Title: Succinic semialdehyde

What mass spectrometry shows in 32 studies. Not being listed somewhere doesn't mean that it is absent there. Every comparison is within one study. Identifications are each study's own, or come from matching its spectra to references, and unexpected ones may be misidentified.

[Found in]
liver (Mus musculus); 4 studies
cultured cells (Acinetobacter johnsonii); 1 study
cultured cells (Acinetobacter radioresistens); 1 study
cultured cells (Bacillus subtilis); 1 study
blood plasma (Bos taurus); 1 study
uterine fluid (Bos taurus); 1 study
duodenum (Canis lupus familiaris); 1 study
ileum (Canis lupus familiaris); 1 study
colon (Canis lupus familiaris); 1 study
rectum (Canis lupus familiaris); 1 study
fruit (Eriobotrya japonica); 1 study
breast (Homo sapiens); 1 study
feces (Homo sapiens); 1 study
cerebellum (Homo sapiens); 1 study
inferior temporal gyrus (Homo sapiens); 1 study
U2OS cells (Homo sapiens); 1 study
blood plasma (Homo sapiens); 1 study
blood plasma (Macaca mulatta); 1 study
blood plasma (Mirounga angustirostris); 1 study
bone marrow (Mus musculus); 1 study
kidney (Mus musculus); 1 study
lung (Mus musculus); 1 study
quadriceps muscle (Mus musculus); 1 study
bone marrow-derived macrophages (Mus musculus); 1 study
cecal contents (Mus musculus with Clostridium sporogenes); 1 study
feces (Mus musculus with Clostridium sporogenes); 1 study
blood serum (Mus musculus); 1 study
urine (Mus musculus); 1 study
podocytes (Mus musculus); 1 study
heart (Mus musculus); 1 study
small intestine (Mus musculus); 1 study
colon (Mus musculus); 1 study
cultured cells (Mycobacterium tuberculosis); 1 study
infected red blood cells (Plasmodium falciparum with Homo sapiens); 1 study
fruit (Prunus armeniaca); 1 study
duodenum (Rattus norvegicus); 1 study
ileum (Rattus norvegicus); 1 study
urine (Rattus norvegicus); 1 study
right atrium (Rattus norvegicus); 1 study
cultured cells (Toxoplasma gondii); 1 study
cultured cells (Trypanosoma brucei brucei); 1 study

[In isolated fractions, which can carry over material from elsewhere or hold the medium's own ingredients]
cultured cells, culture medium (Acinetobacter johnsonii); 1 study
cultured cells, culture medium (Acinetobacter radioresistens); 1 study

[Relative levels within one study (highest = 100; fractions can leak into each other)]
Canis lupus familiaris: duodenum 100, ileum 82, rectum 22, colon 15

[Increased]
intestinal epithelium-specific TIGAR knockout vs wild type, both with DSS [colon tissue of TIGAR-floxed mice]: 1.6× (n=3)
MIPS15 (1 µM, 5 h) vs DMSO [cultured bloodstream-form Trypanosoma brucei brucei strain 427 cells]: 1.5× (n=4)
0.15 mM MnCl2 vs untreated [Bacillus subtilis mneP mneS mutant cells grown in LB]: 2.4× (n=3)
0.15 mM MnCl2 vs untreated [Bacillus subtilis yqgC sodA double mutant cells grown in LB]: 1.6× (n=3)

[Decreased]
0.15 mM MnCl2 for 60 min vs untreated, yqgC sodA deletion [Bacillus subtilis CU1065 cells grown in LB]: 3.1× (n=3)
very high-fat chow vs control chow [liver of adult male C57BL/6N mice]: 2× (n=8)